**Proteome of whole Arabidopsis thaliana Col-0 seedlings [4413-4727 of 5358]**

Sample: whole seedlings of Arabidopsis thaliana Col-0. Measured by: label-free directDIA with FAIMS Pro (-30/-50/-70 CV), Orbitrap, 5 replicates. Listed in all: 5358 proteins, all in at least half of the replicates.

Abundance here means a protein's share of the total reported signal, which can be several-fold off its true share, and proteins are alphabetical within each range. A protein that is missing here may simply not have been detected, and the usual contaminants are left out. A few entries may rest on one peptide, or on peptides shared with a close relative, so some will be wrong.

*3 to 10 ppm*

| Gene or accession | Accession | Protein name |
| --- | --- | --- |
| ABCC4 | Q7DM58 | ABC transporter C family member 4 |
| ABCG12 | Q9C8K2 | ABC transporter G family member 12 |
| AFPH2 | Q9SV55 | AFP homolog 2 |
| AKRP | Q05753 | Ankyrin repeat domain-containing protein, chloroplastic |
| ALA3 | Q9XIE6 | Phospholipid-transporting ATPase 3 |
| ANN3 | Q9SE45 | Annexin D3 |
| APK2 | O49196 | Adenylyl-sulfate kinase 2, chloroplastic |
| APK3 | Q9SRW7 | Adenylyl-sulfate kinase 3 |
| ASN3 | Q9LFU1 | Asparagine synthetase [glutamine-hydrolyzing] 3 |
| ASP4 | P46646 | Aspartate aminotransferase, cytoplasmic isozyme 2 |
| AT1G02360 | AT1G02360 | Chitinase family protein |
| At1g05720 | AT1G05720 | selenoprotein family protein |
| AT1G08220 | AT1G08220 | ATPase complex subunit |
| At1g09870 | AT1G09870 | histidine acid phosphatase family protein |
| AT1G09910 | AT1G09910 | Rhamnogalacturonate lyase family protein |
| AT1G14300 | AT1G14300 | ARM repeat superfamily protein |
| At1g19880 | AT1G19880 | Regulator of chromosome condensation (RCC1) family protein |
| AT1G24160 | AT1G24160 | triadin |
| At1g26160 | AT1G26160 | Metal-dependent phosphohydrolase |
| At1g26460 | Q9FZD1 | Pentatricopeptide repeat-containing protein At1g26460, mitochondrial |
| At1g28350 | F4HWL4 | Tyrosine--tRNA ligase 2, cytoplasmic |
| At1g28600 | Q94F40 | GDSL esterase/lipase At1g28600 |
| At1g28610 | Q9SHP6 | GDSL esterase/lipase At1g28610 |
| AT1G29320 | AT1G29320 | Transducin/WD40 repeat-like superfamily protein |
| AT1G36050 | AT1G36050 | Endoplasmic reticulum vesicle transporter protein |
| AT1G42470.1 | AT1G42470.1 | Patched family protein |
| AT1G42480 | AT1G42480 | TLR4 regulator/MIR-interacting MSAP protein |
| At1g44800 | Q9LPF1 | WAT1-related protein At1g44800 |
| At1g49140 | Q9M9B4 | NADH dehydrogenase [ubiquinone] 1 beta subcomplex subunit 10-A |
| AT1G49940 | AT1G49940 | Uncharacterized protein |
| AT1G51850.1 | AT1G51850.1 | Leucine-rich repeat protein kinase family protein |
| At1g52780 | AT1G52780 | PII%2C uridylyltransferase (DUF2921) |
| At1g53070 | Q9LNN2 | Lectin-like protein At1g53070 |
| At1g54790 | Q3ECP6 | GDSL esterase/lipase At1g54790 |
| At1g61900 | Q8GUI4 | Uncharacterized GPI-anchored protein At1g61900 |
| At1g63780 | AT1G63780 | Ribosomal RNA processing Brix domain protein |
| AT1G63830 | AT1G63830 | PLAC8 family protein |
| At1g64390 | Q42059 | Endoglucanase 6 |
| At1g65010 | F4I8B9 | Putative WEB family protein At1g65010, chloroplastic |
| AT1G70190 | AT1G70190 | ribosomal protein L7/L12 domain-containing protein |
| AT1G73090 | AT1G73090 | WD repeat protein |
| AT1G75640.1 | AT1G75640.1 | Leucine-rich receptor-like protein kinase family protein |
| AT1G77420.1 | AT1G77420.1 | alpha/beta-Hydrolases superfamily protein |
| AT2G04280.1 | AT2G04280.1 | calcium ion-binding protein |
| At2g04650 | AT2G04650 | ADP-glucose pyrophosphorylase family protein |
| At2g15220 | AT2G15220 | Plant basic secretory protein (BSP) family protein |
| AT2G15860 | AT2G15860 | BAT2 domain protein |
| At2g17972 | AT2G17972 | transmembrane protein |
| At2g18940 | O64624 | Pentatricopeptide repeat-containing protein At2g18940, chloroplastic |
| AT2G25355 | AT2G25355 | PNAS-3-like protein |
| AT2G29540.1 | AT2G29540.1 | RNApolymerase 14 kDa subunit |
| At2g30170 | O64730 | Probable protein phosphatase 2C 26 |
| AT2G31060 | AT2G31060 | elongation factor family protein |
| AT2G32150 | AT2G32150 | Haloacid dehalogenase-like hydrolase (HAD) superfamily protein |
| At2g32640 | AT2G32640 | Lycopene beta/epsilon cyclase protein |
| At2g36300 | AT2G36300 | Integral membrane Yip1 family protein |
| At2g37195 | AT2G37195 | acyl-CoA-binding domain protein |
| AT2G38580 | AT2G38580 | Mitochondrial ATP synthase D chain-related protein |
| At2g39750 | O22285 | Probable methyltransferase PMT11 |
| At2g40280 | Q9SIZ3 | Probable methyltransferase PMT23 |
| AT2G41600 | AT2G41600 | Mitochondrial glycoprotein family protein |
| At2g45070 | P38389 | Protein transport protein Sec61 subunit beta |
| At2g45630 | AT2G45630 | D-isomer specific 2-hydroxyacid dehydrogenase family protein |
| AT2G46780 | AT2G46780 | RNA-binding (RRM/RBD/RNP motifs) family protein |
| AT2S2/AT2S3 | P15458 | 2S seed storage protein 2 |
| AT3G01590 | AT3G01590 | Galactose mutarotase-like superfamily protein |
| AT3G01740.1 | AT3G01740.1 | Mitochondrial ribosomal protein L37 |
| AT3G01980 | AT3G01980 | NAD(P)-binding Rossmann-fold superfamily protein |
| AT3G02740 | AT3G02740 | Eukaryotic aspartyl protease family protein |
| AT3G03330 | AT3G03330 | NAD(P)-binding Rossmann-fold superfamily protein |
| At3g05100 | AT3G05100 | S-adenosyl-L-methionine-dependent methyltransferases superfamily protein |
| At3g09350 | AT3G09350 | Fes1A |
| At3g09925 | AT3G09925 | Pollen Ole e 1 allergen and extensin family protein |
| At3g10130 | Q9SR77 | Heme-binding-like protein At3g10130, chloroplastic |
| AT3G11560 | AT3G11560 | LETM1-like protein |
| AT3G11950.1 | AT3G11950.1 | TRAF-like superfamily protein |
| At3g12130 | Q9C7C3 | Zinc finger CCCH domain-containing protein 36 |
| At3g13150 | Q9LK58 | Pentatricopeptide repeat-containing protein At3g13150 |
| At3g13224 | AT3G13224 | RNA-binding (RRM/RBD/RNP motifs) family protein |
| At3g14220 | Q9LJP2 | GDSL esterase/lipase At3g14220 |
| AT3G15410 | AT3G15410 | Leucine-rich repeat (LRR) family protein |
| AT3G19000 | AT3G19000 | 2-oxoglutarate (2OG) and Fe(II)-dependent oxygenase superfamily protein |
| At3g19950 | Q8LPN7 | E3 ubiquitin-protein ligase RING1-like |
| AT3G22290 | AT3G22290 | Endoplasmic reticulum vesicle transporter protein |
| At3g25805 | AT3G25805 | transmembrane protein |
| AT3G26700 | AT3G26700 | Protein kinase superfamily protein |
| At3g27390 | Q8GUM4 | Uncharacterized membrane protein At3g27390 |
| AT3G28700 | AT3G28700 | NADH dehydrogenase ubiquinone complex I%2C assembly factor-like protein (DUF185) |
| At3g44820 | Q9FYC8 | BTB/POZ domain-containing protein At3g44820 |
| AT3G46270 | AT3G46270 | receptor protein kinase-like protein |
| AT3G48410 | AT3G48410 | alpha/beta-Hydrolases superfamily protein |
| At3g51980 | AT3G51980 | ARM repeat superfamily protein |
| AT3G52070 | AT3G52070 | RNA/RNP complex-1-interacting phosphatase |
| At3g52120 | Q94C11 | SURP and G-patch domain-containing protein 1-like protein |
| AT3G52390 | AT3G52390 | TatD related DNase |
| At3g52640/At3g52650 | Q8GUM5 | Nicastrin |
| At3g53390 | AT3G53390 | Transducin/WD40 repeat-like superfamily protein |
| At3g54826 | AT3G54826 | Zim17-type zinc finger protein |
| AT3G55600 | AT3G55600 | Membrane fusion protein Use1 |
| At3g57990 | AT3G57990 | Uncharacterized protein |
| At3g63000 | Q9LYC2 | NPL4-like protein 1 |
| At4g00585 | AT4G00585 | transmembrane protein |
| AT4G01330 | AT4G01330 | Protein kinase superfamily protein |
| At4g01990 | Q93WC5 | Pentatricopeptide repeat-containing protein At4g01990, mitochondrial |
| At4g02290 | O81416 | Endoglucanase 17 |
| At4g03120 | Q56XE4 | U1 small nuclear ribonucleoprotein C |
| At4g08310 | AT4G08310 | DNA ligase |
| At4g08960 | AT4G08960 | phosphotyrosyl phosphatase activator (PTPA) family protein |
| At4g11860 | AT4G11860 | FAM63A-like protein (DUF544) |
| At4g14200 | AT4G14200 | Pentatricopeptide repeat (PPR) superfamily protein |
| AT4G14930 | AT4G14930 | Survival protein SurE-like phosphatase/nucleotidase |
| AT4G15640 | AT4G15640 | adenylyl cyclase |
| At4g16180 | AT4G16180 | transmembrane protein |
| AT4G16380 | AT4G16380 | Heavy metal transport/detoxification superfamily protein |
| At4g16580 | Q9SUK9 | Probable protein phosphatase 2C 55 |
| At4g18253 | AT4G18253 | receptor Serine/Threonine kinase-like protein |
| At4g24090 | AT4G24090 | homer protein |
| At4g24730 | Q9SB68 | Manganese-dependent ADP-ribose/CDP-alcohol diphosphatase |
| At4g29490 | AT4G29490 | Metallopeptidase M24 family protein |
| At4g30490 | AT4G30490 | AFG1-like ATPase family protein |
| At4g31790 | O81769 | Probable diphthine methyl ester synthase |
| At4g31810 | Q8RXN4 | Small ribosomal subunit protein mS47 |
| At4g32610 | AT4G32610 | copper ion binding protein |
| At4g33120 | AT4G33120 | S-adenosyl-L-methionine-dependent methyltransferases superfamily protein |
| At4g34215 | Q8L9J9 | Probable carbohydrate esterase At4g34215 |
| AT4G37190 | AT4G37190 | plasma membrane%2C autoregulation-binding site%2C misato segment II%2C myosin-like%2C tubulin/FtsZ protein |
| AT4G38225 | AT4G38225 | glycerol kinase |
| At4g39840 | AT4G39840 | cell wall integrity/stress response component-like protein |
| At4g40042 | AT4G40042 | Microsomal signal peptidase 12 kDa subunit (SPC12) |
| AT5G01390 | AT5G01390 | DNAJ heat shock family protein |
| At5g03610 | Q9LZS7 | GDSL esterase/lipase At5g03610 |
| AT5G03660 | AT5G03660 | transcriptional activator (DUF662) |
| At5g04600 | AT5G04600 | RNA-binding (RRM/RBD/RNP motifs) family protein |
| AT5G06120 | AT5G06120 | ARM repeat superfamily protein |
| At5g11960 | Q8RWH8 | Probable magnesium transporter NIPA9 |
| At5g13200 | Q9LYV6 | GEM-like protein 5 |
| AT5G13310 | AT5G13310 | (thale cress) hypothetical protein |
| At5g14460 | AT5G14460 | Pseudouridine synthase family protein |
| At5g15760 | Q9LFV0 | Small ribosomal subunit protein cS23y |
| AT5G16550.1 | AT5G16550.1 | voltage-dependent L-type calcium channel subunit |
| At5g17160 | AT5G17160 | aspartic/glutamic acid-rich protein |
| At5g17190 | AT5G17190 | B-cell receptor-associated-like protein |
| AT5G17440.1 | AT5G17440.1 | LUC7 related protein |
| At5g18470 | AT5G18470 | Curculin-like (mannose-binding) lectin family protein |
| AT5G18760 | AT5G18760 | RING/U-box superfamily protein |
| AT5G19290.1 | AT5G19290.1 | alpha/beta-Hydrolases superfamily protein |
| AT5G20660 | AT5G20660 | Zn-dependent exopeptidases superfamily protein |
| At5g28740 | AT5G28740 | Tetratricopeptide repeat (TPR)-like superfamily protein |
| At5g41770 | AT5G41770 | crooked neck protein%2C putative / cell cycle protein |
| AT5G43100.1 | AT5G43100.1 | Eukaryotic aspartyl protease family protein |
| At5g44400 | Q9FKU8 | Berberine bridge enzyme-like 26 |
| At5g45510 | Q8VZC7 | Probable disease resistance protein At5g45510 |
| At5g45670 | Q9FK75 | GDSL esterase/lipase At5g45670 |
| At5g51840 | AT5G51840 | junctophilin-like protein |
| At5g58030 | AT5G58030 | Transport protein particle (TRAPP) component |
| At5g59140 | AT5G59140 | BTB/POZ domain-containing protein |
| AT5G59480 | AT5G59480 | Haloacid dehalogenase-like hydrolase (HAD) superfamily protein |
| At5g63260 | Q5RJC5 | Zinc finger CCCH domain-containing protein 67 |
| At5g64160 | AT5G64160 | plant/protein |
| At5g65240 | C0LGX1 | Probable LRR receptor-like serine/threonine-protein kinase At5g65240 |
| AT5G66920.1 | AT5G66920.1 | SKU5 similar 17 |
| At5g67150 | AT5G67150 | HXXXD-type acyl-transferase family protein |
| ATG101 | F4K265 | Autophagy-related protein 101 |
| BETAC-AD | O81742 | Beta-adaptin-like protein C |
| BRR2C | Q9FNQ1 | DExH-box ATP-dependent RNA helicase DExH14 |
| CDC5 | P92948 | Cell division cycle 5-like protein |
| CFM2 | Q8L7C2 | CRM-domain containing factor CFM2, chloroplastic |
| CHS | P13114 | Chalcone synthase |
| CLPD | P42762 | Chaperone protein ClpD, chloroplastic |
| CPA | Q8VYF5 | N-carbamoylputrescine amidase |
| CPK10/CPK30/CPK14/… | Q9M9V8 | Calcium-dependent protein kinase 10 |
| CPK32 | Q6NLQ6 | Calcium-dependent protein kinase 32 |
| CPK9 | Q38868 | Calcium-dependent protein kinase 9 |
| CPN60A2 | Q56XV8 | Chaperonin 60 subunit alpha 2, chloroplastic |
| CPSF160 | Q9FGR0 | Cleavage and polyadenylation specificity factor subunit 1 |
| CRY2 | Q96524 | Cryptochrome-2 |
| CUL1 | Q94AH6 | Cullin-1 |
| CXE13 | Q9SMM9 | Probable carboxylesterase 13 |
| CXE8 | O64640 | Probable carboxylesterase 8 |
| CYP71B26 | Q9LTL0 | Cytochrome P450 71B26 |
| CYP71B5 | O65784 | Cytochrome P450 71B5 |
| DABB1 | Q9SYD8 | Stress-response A/B barrel domain-containing protein DABB1 |
| DCAF1 | Q9M086 | DDB1- and CUL4-associated factor homolog 1 |
| DGK7 | F4JQ95 | Diacylglycerol kinase 7 |
| DHDPS1 | Q9LZX6 | 4-hydroxy-tetrahydrodipicolinate synthase 1, chloroplastic |
| DHS | Q9FI94 | Deoxyhypusine synthase |
| DPMS1 | Q9LM93 | Dolichol-phosphate mannosyltransferase subunit 1 |
| DTX27 | Q9FKQ1 | Protein DETOXIFICATION 27 |
| EIF(ISO)4G2 | O82233 | Eukaryotic translation initiation factor isoform 4G-2 |
| EIF4B3 | Q9SZP8 | Eukaryotic translation initiation factor 4B3 |
| ERF1-1 | Q39097 | Eukaryotic peptide chain release factor subunit 1-1 |
| EX2 | Q94AT5 | Protein EXECUTER 2, chloroplastic |
| EXPA15 | O80622 | Expansin-A15 |
| FAD2 | P46313 | Delta(12)-fatty-acid desaturase |
| FAX1 | Q93V66 | Protein FATTY ACID EXPORT 1, chloroplastic |
| FBN5 | Q5M755 | Fibrillin-5, chloroplastic |
| FKBP15-1 | Q38935 | Peptidyl-prolyl cis-trans isomerase FKBP15-1 |
| FKBP65 | Q9FJL3 | Peptidyl-prolyl cis-trans isomerase FKBP65 |
| FPP6 | Q9C698 | Filament-like plant protein 6 |
| FUC1 | Q8GW72 | Alpha-L-fucosidase 1 |
| FXG1 | Q9FXE5 | Alpha-L-fucosidase 3 |
| GEK1 | Q9ZPQ3 | D-aminoacyl-tRNA deacylase |
| GNTI | Q9XGM8 | Alpha-1,3-mannosyl-glycoprotein 2-beta-N-acetylglucosaminyltransferase |
| GPA1 | P18064 | Guanine nucleotide-binding protein alpha-1 subunit |
| GPAT9 | Q8GWG0 | Glycerol-3-phosphate acyltransferase 9 |
| GRXS15 | Q8LBK6 | Monothiol glutaredoxin-S15, mitochondrial |
| GSDA | Q94BU8 | Guanosine deaminase |
| HAL3A | Q9SWE5 | Phosphopantothenoylcysteine decarboxylase |
| HEN2 | Q9ZVW2 | DExH-box ATP-dependent RNA helicase DExH10 |
| HMGB10 | Q9LTT3 | High mobility group B protein 10 |
| HPR3 | Q9LE33 | Glyoxylate/hydroxypyruvate reductase HPR3 |
| HSP70-8 | Q9SKY8 | Heat shock 70 kDa protein 8 |
| ICR3 | Q9LSS5 | Interactor of constitutive active ROPs 3 |
| IJ | Q9LDY9 | Protein Iojap, chloroplastic |
| ILR1 | P54968 | IAA-amino acid hydrolase ILR1 |
| INT1 | Q8VZR6 | Inositol transporter 1 |
| INVA | Q9FXA8 | Alkaline/neutral invertase A, mitochondrial |
| INVB | Q9SW48 | Probable alkaline/neutral invertase B |
| IPCS2 | Q9SH93 | Phosphatidylinositol:ceramide inositolphosphotransferase 2 |
| IQD28 | Q8GZ87 | Protein IQ-DOMAIN 28 |
| IQD32 | Q9FXI5 | Protein IQ-DOMAIN 32 |
| IRX14 | Q8L707 | Beta-1,4-xylosyltransferase IRX14 |
| JAL23 | O80948 | Jacalin-related lectin 23 |
| KCS20 | Q9FG87 | 3-ketoacyl-CoA synthase 20 |
| KCS8 | Q4V3C9 | 3-ketoacyl-CoA synthase 8 |
| KIN14E | Q9FHN8 | Kinesin-like protein KIN-14E |
| KPHMT1 | O82357 | 3-methyl-2-oxobutanoate hydroxymethyltransferase 1, mitochondrial |
| LSM1A | Q945P8 | Sm-like protein LSM1A |
| LTP5 | Q9XFS7 | Non-specific lipid-transfer protein 5 |
| LTPG2 | Q9LZH5 | Non-specific lipid transfer protein GPI-anchored 2 |
| M3KE1 | Q9LJD8 | MAP3K epsilon protein kinase 1 |
| MCM2 | Q9LPD9 | DNA replication licensing factor MCM2 |
| MCM6 | F4KAB8 | DNA replication licensing factor MCM6 |
| MDN1 | A0A1P8AUY4 | Midasin |
| MEFG1/MEFG2 | Q9C641 | Elongation factor G-1, mitochondrial |
| MEX1 | Q9LF50 | Maltose excess protein 1, chloroplastic |
| MIP2 | Q9FIN7 | MAG2-interacting protein 2 |
| MIP3 | F4IP69 | Sec1 family domain-containing protein MIP3 |
| MitHPPK/DHPS | Q9SZV3 | Folate synthesis bifunctional protein, mitochondrial |
| MO1 | O81815 | Monooxygenase 1 |
| MOS1 | Q9SB63 | Protein MODIFIER OF SNC1 1 |
| MOS14 | Q8GUL2 | Transportin MOS14 |
| MPK15 | Q9C9U4 | Mitogen-activated protein kinase 15 |
| MSRA5 | Q9SL43 | Peptide methionine sulfoxide reductase A5 |
| MSRB6 | Q8GWF4 | Peptide methionine sulfoxide reductase B6 |
| MSSP2 | Q8LPQ8 | Monosaccharide-sensing protein 2 |
| NF-YB11 | Q9ZQH2 | DNA polymerase II subunit B4 |
| NPF1.2 | Q9M817 | Protein NRT1/ PTR FAMILY 1.2 |
| NRG2 | Q93YU8 | Nitrate regulatory gene2 protein |
| NRPB6B/NRPB6A | Q9SJ96 | DNA-directed RNA polymerases II and V subunit 6B |
| NRPB8A | O81097 | DNA-directed RNA polymerases II and V subunit 8A |
| NUP133 | F4IGA5 | Nuclear pore complex protein NUP133 |
| OBAP1A | Q9ZVY7 | Oil body-associated protein 1A |
| P4H2 | F4JAU3 | Prolyl 4-hydroxylase 2 |
| PABN1 | Q93VI4 | Polyadenylate-binding protein 1 |
| PAC | Q39089 | Protein PALE CRESS, chloroplastic |
| PCMP-H26 | Q8LK93 | Pentatricopeptide repeat-containing protein At2g02980, chloroplastic |
| PCR2 | Q9LQU4 | Protein PLANT CADMIUM RESISTANCE 2 |
| PER51 | Q9SZE7 | Peroxidase 51 |
| PHYB | P14713 | Phytochrome B |
| PRA1B4 | O80915 | PRA1 family protein B4 |
| PRS3 | Q93Z66 | Ribose-phosphate pyrophosphokinase 3, chloroplastic |
| PVA41 | Q1ECE0 | Vesicle-associated protein 4-1 |
| PXN | O04200 | Peroxisomal nicotinamide adenine dinucleotide carrier |
| QUA2 | Q9C9Q8 | Probable pectin methyltransferase QUA2 |
| RDL5 | Q9SUS9 | Probable cysteine protease RDL5 |
| RDM4 | Q8GYP3 | RNA-directed DNA methylation 4 |
| REIL1 | Q8H1G5 | Cytoplasmic 60S subunit biogenesis factor REI1 homolog 1 |
| RFS2 | Q94A08 | Probable galactinol--sucrose galactosyltransferase 2 |
| RH21 | P93008 | DEAD-box ATP-dependent RNA helicase 21 |
| RH24 | O22907 | DEAD-box ATP-dependent RNA helicase 24 |
| RH26 | Q9FNM7 | DEAD-box ATP-dependent RNA helicase 26 |
| RH50 | Q8GUG7 | DEAD-box ATP-dependent RNA helicase 50 |
| RH53 | Q9LUW5 | DEAD-box ATP-dependent RNA helicase 53, mitochondrial |
| RLM3 | Q9FT77 | Disease resistance protein RLM3 |
| RLP54 | F4KHA2 | Receptor-like protein 54 |
| RNR2A | P50651 | Ribonucleoside-diphosphate reductase small chain A |
| RPL3B | Q9LRN8 | Large ribosomal subunit protein uL3m |
| RPP3A | Q9SVZ6 | Large ribosomal subunit protein P3z |
| RPS16-2 | Q9LTS6 | Small ribosomal subunit protein bS16m/bS16c |
| RUS1 | Q7X6P3 | Protein root UVB sensitive 1, chloroplastic |
| RUS2 | Q9SJX7 | Protein root UVB sensitive 2, chloroplastic |
| SCAMP5 | Q9SXA5 | Secretory carrier-associated membrane protein 5 |
| SCPL45 | Q93Y09 | Serine carboxypeptidase-like 45 |
| SDR3a | O80713 | Short-chain dehydrogenase reductase 3a |
| SEU | Q8W234 | Transcriptional corepressor SEUSS |
| SHM7 | Q84WV0 | Serine hydroxymethyltransferase 7 |
| SMC1 | Q6Q1P4 | Structural maintenance of chromosomes protein 1 |
| SMG7 | A9QM73 | Nonsense-mediated mRNA decay factor SMG7 |
| SMU1 | Q8W117 | Suppressor of mec-8 and unc-52 protein homolog 1 |
| SPK1 | Q8SAB7 | Guanine nucleotide exchange factor SPIKE 1 |
| SPS4 | F4JLK2 | Sucrose-phosphate synthase 4 |
| SWO1 | F4JP43 | Protein SWOLLEN 1 |
| TCP8/TCP20/TCP14 | Q9C518 | Transcription factor TCP8 |
| TFIIB1/TFIIB2 | P48512 | Transcription initiation factor IIB-1 |
| THO2 | F4IAT2 | THO complex subunit 2 |
| TMK3 | Q9SIT1 | Receptor-like kinase TMK3 |
| TOM2AH1 | Q9SVU4 | Tetraspanin-20 |
| TOPP6 | P48486 | Serine/threonine-protein phosphatase PP1 isozyme 6 |
| TPS17 | Q9LRR2 | Terpenoid synthase 17 |
| TRS120 | Q9FY61 | Trafficking protein particle complex II-specific subunit 120 homolog |
| TS2 | Q9SSP5 | Threonine synthase 2, chloroplastic |
| TTL | Q9LVM5 | Uric acid degradation bifunctional protein TTL |
| TUN | Q8L7M0 | UDP-glycosyltransferase TURAN |
| U1A | Q39244 | U1 small nuclear ribonucleoprotein A |
| UBP26 | Q9SCJ9 | Ubiquitin carboxyl-terminal hydrolase 26 |
| UGT71C1 | O82381 | Flavonol 3-O-glucosyltransferase UGT71C1 |
| UGT79B2 | Q9T080 | UDP-glycosyltransferase 79B2 |
| URE | Q9SR52 | Urease |
| VHA-a1 | Q8RWZ7 | V-type proton ATPase subunit a1 |
| VPS45 | O49048 | Vacuolar protein sorting-associated protein 45 homolog |
| XBAT35 | Q4FE47 | Putative E3 ubiquitin-protein ligase XBAT35 |
| XERO2 | P42758 | Dehydrin Xero 2 |
| XRN4 | Q9FQ04 | 5'-3' exoribonuclease 4 |
| XTH6 | Q8LF99 | Probable xyloglucan endotransglucosylase/hydrolase protein 6 |